Rosiglitazone versus solvent during adipogenic differentiation of human subcutaneous stromal vascular fraction cells [1-265 of 2124]

Stromal vascular fraction cells isolated from human subcutaneous fat were differentiated for 12 days. For the first three days the adipogenic medium held either the PPARγ agonist rosiglitazone or solvent alone. Rosiglitazone activates PPARγ, the master regulator of fat-cell formation, so the comparison shows what full chemically driven adipogenesis does to these primary cultures. Cells from the same donors were used for both conditions.

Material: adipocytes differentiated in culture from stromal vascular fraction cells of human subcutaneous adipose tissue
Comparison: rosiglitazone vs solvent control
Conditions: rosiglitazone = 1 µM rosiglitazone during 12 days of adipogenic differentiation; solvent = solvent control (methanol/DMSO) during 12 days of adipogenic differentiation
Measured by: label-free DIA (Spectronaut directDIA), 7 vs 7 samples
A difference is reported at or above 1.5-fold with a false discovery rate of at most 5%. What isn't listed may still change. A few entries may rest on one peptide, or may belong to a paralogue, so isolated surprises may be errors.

Of 5429 proteins compared, 1236 were higher and 888 lower in “rosiglitazone” than in “solvent”.

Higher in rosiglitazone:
SCD [O00767]	140-fold, q=3e-07
GPD1 [P21695]	110-fold, q=1e-07
PLIN4 [Q96Q06]	110-fold, q=7e-07
ACSF2 [Q96CM8]	100-fold, q=1e-07
FABP4 [P15090]	81-fold, q=4e-07
PEMT [Q9UBM1]	80-fold, q=5e-05
PLIN1 [O60240]	58-fold, q=3e-06
ASB6 [Q9NWX5]	51-fold, q=3e-07
ACSL1 [P33121]	51-fold, q=2e-07
FASN [P49327]	50-fold, q=1e-07
PCK1 [P35558]	43-fold, q=2e-05
G0S2 [P27469]	40-fold, q=0.0001
CKMT2 [P17540]	40-fold, q=1e-06
PRXL2A [Q9BRX8]	40-fold, q=5e-07
LRRN4CL [Q8ND94]	37-fold, q=6e-07
ACSS2 [Q9NR19]	35-fold, q=4e-07
SHMT1 [P34896]	35-fold, q=9e-07
LPL [P06858]	31-fold, q=4e-05
CA3 [P07451]	31-fold, q=0.001
LIPE [Q05469]	31-fold, q=2e-06
ACSL5 [Q9ULC5]	30-fold, q=3e-07
ACADS [P16219]	27-fold, q=4e-07
ACACB [O00763]	27-fold, q=3e-07
PC [P11498]	26-fold, q=3e-07
MPC1 [Q9Y5U8]	25-fold, q=1e-06
AKR1C2 [P52895]	25-fold, q=2e-06
RDH5 [Q92781]	24-fold, q=3e-05
HADH [Q16836]	24-fold, q=3e-07
GPAM [Q9HCL2]	23-fold, q=8e-07
AOC3 [Q16853]	22-fold, q=4e-06
RETSAT [Q6NUM9]	22-fold, q=4e-07
ECHDC2 [Q86YB7]	21-fold, q=0.002
FHL5 [Q5TD97]	21-fold, q=0.01
EBP [Q15125]	21-fold, q=1e-06
FABP3 [P05413]	20-fold, q=3e-06
GLUL [P15104]	20-fold, q=4e-07
ECHDC1 [Q9NTX5]	20-fold, q=3e-06
AOC2 [O75106]	19-fold, q=1e-06
ME1 [P48163]	18-fold, q=6e-07
DECR1 [Q16698]	18-fold, q=8e-07
MAOA [P21397]	18-fold, q=1e-06
FABP5 [Q01469]	18-fold, q=1e-07
TST [Q16762]	17-fold, q=1e-06
PNPLA2 [Q96AD5]	17-fold, q=7e-07
HK2 [P52789]	17-fold, q=2e-06
ETFDH [Q16134]	16-fold, q=5e-07
CSAD [Q9Y600]	16-fold, q=0.0001
ACAA2 [P42765]	15-fold, q=1e-06
PDK1 [Q15118]	15-fold, q=3e-05
SLC5A6 [Q9Y289]	15-fold, q=3e-05
ACOT1 [Q86TX2]	15-fold, q=6e-07
TMT1A [Q9H8H3]	15-fold, q=2e-06
AGPAT2 [O15120]	15-fold, q=1e-06
C19orf12 [Q9NSK7]	15-fold, q=1e-06
DHCR24 [Q15392]	14-fold, q=2e-07
PECR [Q9BY49]	14-fold, q=2e-05
ALDH5A1 [P51649]	14-fold, q=0.0002
ACACA [Q13085]	14-fold, q=2e-07
MVD [P53602]	14-fold, q=6e-06
FADS1 [O60427]	14-fold, q=3e-05
HSDL2 [Q6YN16]	13-fold, q=6e-07
PDK2 [Q15119]	13-fold, q=0.0001
DLAT [P10515]	13-fold, q=4e-07
SLC25A20 [O43772]	13-fold, q=8e-07
LPCAT3 [Q6P1A2]	13-fold, q=7e-07
SLC2A5 [P22732]	13-fold, q=5e-05
ACADM [P11310]	13-fold, q=4e-07
MTARC2 [Q969Z3]	12-fold, q=1e-06
MTFP1 [Q9UDX5]	12-fold, q=3e-06
ACY1 [Q03154]	12-fold, q=4e-07
MPC2 [O95563]	12-fold, q=7e-07
PRKAR2B [P31323]	12-fold, q=4e-06
MCCC1 [Q96RQ3]	12-fold, q=2e-06
CD36 [P16671]	12-fold, q=5e-07
CES2 [O00748]	12-fold, q=6e-05
MTFR1L [Q9H019]	12-fold, q=0.001
CS [O75390]	12-fold, q=4e-07
ELOVL5 [Q9NYP7]	11-fold, q=3e-06
DCXR [Q7Z4W1]	11-fold, q=2e-06
MYO5A [Q9Y4I1]	11-fold, q=1e-06
SUOX [P51687]	11-fold, q=6e-07
ECH1 [Q13011]	11-fold, q=3e-07
DHRS11 [Q6UWP2]	11-fold, q=0.02
DHCR7 [Q9UBM7]	11-fold, q=3e-06
ECHS1 [P30084]	11-fold, q=5e-07
ITIH5 [Q86UX2]	11-fold, q=5e-06
GYG2 [O15488]	11-fold, q=0.0006
STBD1 [O95210]	11-fold, q=4e-06
SLC25A1 [P53007]	11-fold, q=4e-07
L2HGDH [Q9H9P8]	11-fold, q=4e-05
TMEM135 [Q86UB9]	10-fold, q=1e-05
MT2A [P02795]	10-fold, q=0.0003
GPT2 [Q8TD30]	10-fold, q=1e-06
SORT1 [Q99523]	10-fold, q=5e-07
BCKDHB [P21953]	10-fold, q=1e-06
AKR1C1 [Q04828]	10-fold, q=2e-06
COQ6 [Q9Y2Z9]	10-fold, q=2e-05
SLC16A7 [O60669]	9.9-fold, q=3e-05
SLC25A10 [Q9UBX3]	9.9-fold, q=1e-06
THEM6 [Q8WUY1]	9.8-fold, q=3e-07
GPD1L [Q8N335]	9.8-fold, q=9e-07
ACLY [P53396]	9.5-fold, q=3e-05

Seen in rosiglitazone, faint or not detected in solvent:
ADIPOQ [Q15848]	7/7 replicates
TRARG1 [Q8IXB3]	7/7 replicates
CHI3L2 [Q15782]	6/7 replicates
GPT [P24298]	7/7 replicates
AQP7 [O14520]	7/7 replicates
OAS1 [P00973]	6/7 replicates
PDK4 [Q16654]	7/7 replicates
ABHD15 [Q6UXT9]	7/7 replicates
COQ3 [Q9NZJ6]	7/7 replicates
KLB [Q86Z14]	6/7 replicates
MLXIPL [Q9NP71]	7/7 replicates
NDUFAF5 [Q5TEU4]	6/7 replicates
CFD [P00746]	7/7 replicates
FLVCR2 [Q9UPI3]	7/7 replicates
LGALS12 [Q96DT0]	6/7 replicates
ACHE [P22303]	6/7 replicates
CLYBL [Q8N0X4]	7/7 replicates
KLHL31 [Q9H511]	6/7 replicates
NUDT6 [P53370]	7/7 replicates
ACOT2 [P49753]	6/7 replicates
GLUD2 [P49448]	7/7 replicates
FABP7 [O15540]	6/7 replicates
RILP [Q96NA2]	7/7 replicates
CHCHD10 [Q8WYQ3]	7/7 replicates
PEG10 [Q86TG7]	7/7 replicates
SRCIN1 [Q9C0H9]	7/7 replicates
OASL [Q15646]	6/7 replicates
ELOVL6 [Q9H5J4]	7/7 replicates
PCOLCE2 [Q9UKZ9]	7/7 replicates
DGAT2 [Q96PD7]	7/7 replicates
TSPAN13 [O95857]	6/7 replicates
PKP2 [Q99959]	6/7 replicates
PDP2 [Q9P2J9]	6/7 replicates
CNTFR [P26992]	6/7 replicates
TLCD4 [Q96MV1]	7/7 replicates
MRAP [Q8TCY5]	7/7 replicates
DNAJC30 [Q96LL9]	6/7 replicates
ERAL1 [O75616]	6/7 replicates
MCRIP2 [Q9BUT9]	6/7 replicates
ZBED3 [Q96IU2]	6/7 replicates

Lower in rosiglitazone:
PI16 [Q6UXB8]	13-fold, q=0.0007
KRT18 [P05783]	12-fold, q=3e-05
TPST1 [O60507]	9.8-fold, q=0.03
KRT7 [P08729]	9.8-fold, q=7e-07
CALM1 [P0DP23]	9.8-fold, q=6e-05
FRMD6 [Q96NE9]	9.6-fold, q=0.02
UNC5B [Q8IZJ1]	9.5-fold, q=0.008
POSTN [Q15063]	9.2-fold, q=5e-06
IGFBP3 [P17936]	8.9-fold, q=5e-05
FZD7 [O75084]	8.1-fold, q=0.004
RPLP2 [P05387]	8.1-fold, q=0.0009
MXRA7 [P84157]	7.2-fold, q=0.001
PDLIM3 [Q53GG5]	7.2-fold, q=1e-05
COL14A1 [Q05707]	7-fold, q=4e-06
TMSB10 [P63313]	6.9-fold, q=0.001
TMSB4X [P62328]	6.5-fold, q=0.009
MYL6 [P60660]	6.4-fold, q=0.0006
EIF4EBP1 [Q13541]	6.3-fold, q=0.02
BASP1 [P80723]	6-fold, q=0.0005
PTK7 [Q13308]	6-fold, q=4e-07
MARCKSL1 [P49006]	5.9-fold, q=6e-06
ITGA11 [Q9UKX5]	5.8-fold, q=5e-07
LTBP2 [Q14767]	5.7-fold, q=0.004
DEPTOR [Q8TB45]	5.6-fold, q=2e-06
PAFAH1B3 [Q15102]	5.4-fold, q=0.0009
FAP [Q12884]	5.3-fold, q=7e-06
THBS2 [P35442]	5.2-fold, q=3e-06
ANGPT2 [O15123]	5-fold, q=0.007
PTGIS [Q16647]	4.9-fold, q=6e-06
ATP6V1F [Q16864]	4.9-fold, q=0.003
PTMS [P20962]	4.7-fold, q=8e-05
CCN2 [P29279]	4.6-fold, q=0.0001
CDH13 [P55290]	4.5-fold, q=5e-06
COL15A1 [P39059]	4.5-fold, q=8e-05
BCAT1 [P54687]	4.5-fold, q=2e-05
COL1A1 [P02452]	4.5-fold, q=0.0001
SRI [P30626]	4.5-fold, q=0.0002
DPYSL3 [Q14195]	4.4-fold, q=1e-06
PTMA [P06454]	4.3-fold, q=0.0006
PTX3 [P26022]	4.3-fold, q=2e-05
B4GALT4 [O60513]	4.2-fold, q=0.02
VCAN [P13611]	4.2-fold, q=2e-05
GREM1 [O60565]	4.1-fold, q=0.02
SLC1A4 [P43007]	4.1-fold, q=9e-05
SERPINE2 [P07093]	4.1-fold, q=9e-05
MBP [P02686]	4-fold, q=0.001
COL1A2 [P08123]	4-fold, q=0.0001
DES [P17661]	4-fold, q=0.0002
MARCKS [P29966]	4-fold, q=2e-05
CCDC8 [Q9H0W5]	3.9-fold, q=0.01
MYL6B [P14649]	3.9-fold, q=0.005
TCEAL3 [Q969E4]	3.9-fold, q=0.0001
BGN [P21810]	3.9-fold, q=3e-05
LXN [Q9BS40]	3.8-fold, q=2e-05
WARS1 [P23381]	3.8-fold, q=2e-06
FBLN1 [P23142]	3.8-fold, q=9e-05
DOHH [Q9BU89]	3.8-fold, q=0.003
PDLIM4 [P50479]	3.8-fold, q=8e-06
LIMD2 [Q9BT23]	3.8-fold, q=2e-05
SMARCAD1 [Q9H4L7]	3.8-fold, q=0.003
UHRF2 [Q96PU4]	3.7-fold, q=0.02
PRKD1 [Q15139]	3.7-fold, q=0.0001
COL16A1 [Q07092]	3.7-fold, q=0.0002
SIRPA [P78324]	3.6-fold, q=1e-05
CORO2B [Q9UQ03]	3.6-fold, q=4e-05
SLC7A5 [Q01650]	3.6-fold, q=3e-05
COL5A2 [P05997]	3.6-fold, q=8e-05
KIF3B [O15066]	3.6-fold, q=0.004
COL5A1 [P20908]	3.6-fold, q=4e-05
SDC2 [P34741]	3.6-fold, q=2e-05
CALHM2 [Q9HA72]	3.6-fold, q=0.02
ARMC9 [Q7Z3E5]	3.5-fold, q=7e-06
LGMN [Q99538]	3.5-fold, q=8e-05
SORBS2 [O94875]	3.5-fold, q=4e-05
COL2A1 [P02458]	3.5-fold, q=0.0004
MELTF [P08582]	3.5-fold, q=4e-05
TIMP1 [P01033]	3.5-fold, q=0.0003
MYH10 [P35580]	3.4-fold, q=8e-06
SELENOM [Q8WWX9]	3.4-fold, q=0.01
GSDME [O60443]	3.4-fold, q=3e-06
CD99 [P14209]	3.4-fold, q=0.004
CTSF [Q9UBX1]	3.4-fold, q=0.0009
IL4I1 [Q96RQ9]	3.4-fold, q=0.006
UCHL1 [P09936]	3.3-fold, q=0.001
TAF4 [O00268]	3.3-fold, q=0.007
DYSF [O75923]	3.3-fold, q=0.0008
LARP6 [Q9BRS8]	3.3-fold, q=2e-05
NENF [Q9UMX5]	3.3-fold, q=0.0004
PKD2 [Q13563]	3.3-fold, q=3e-06
RNF11 [Q9Y3C5]	3.3-fold, q=0.05
HLA-DRB1 [P01911]	3.3-fold, q=0.01
ASNS [P08243]	3.3-fold, q=1e-05
XPNPEP2 [O43895]	3.2-fold, q=0.005
CARHSP1 [Q9Y2V2]	3.2-fold, q=0.0002
MYL12B [O14950]	3.2-fold, q=5e-05
COL18A1 [P39060]	3.2-fold, q=0.0001
MICAL2 [O94851]	3.2-fold, q=1e-05
SLC4A7 [Q9Y6M7]	3.2-fold, q=0.0007
CDC42EP1 [Q00587]	3.2-fold, q=4e-06
FSCN1 [Q16658]	3.2-fold, q=1e-05
MSRB3 [Q8IXL7]	3.1-fold, q=0.0008

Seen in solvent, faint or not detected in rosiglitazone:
GASK1B [Q6UWH4]	7/7 replicates
CXCR4 [P61073]	6/7 replicates
NFYB [P25208]	6/7 replicates
JUNB [P17275]	7/7 replicates
SNX7 [Q9UNH6]	6/7 replicates
CILP [O75339]	6/7 replicates
ABI3BP [Q7Z7G0]	7/7 replicates
ABCA9 [Q8IUA7]	7/7 replicates
TRIM4 [Q9C037]	7/7 replicates
B4GALT1 [P15291]	7/7 replicates
PDE1C [Q14123]	7/7 replicates
COPRS [Q9NQ92]	6/7 replicates
MAPK13 [O15264]	6/7 replicates
SPECC1 [Q5M775]	6/7 replicates
ANKRD50 [Q9ULJ7]	7/7 replicates
GLI2 [P10070]	6/7 replicates
GDF15 [Q99988]	7/7 replicates
RAPGEF2 [Q9Y4G8]	7/7 replicates
PTPN14 [Q15678]	7/7 replicates
PRRX2 [Q99811]	7/7 replicates
MEGF6 [O75095]	6/7 replicates
HSBP1 [O75506]	6/7 replicates

Many rises are hallmarks of mature adipocytes. They include lipid-droplet proteins (PLIN1, PLIN4), lipogenic enzymes (SCD, FASN, ACACB, GPD1), lipolysis regulators (LIPE, G0S2) and PCK1, and adiponectin and aquaporin-7 were detected only with rosiglitazone. Extracellular matrix and fibroblast proteins fall, among them periostin, collagen XIV, thrombospondin-2, FAP and PDGFRB. Because the cultures are mixed stromal populations, much of this change reflects a shift from fibroblast-like progenitors toward adipocytes rather than regulation within one cell type.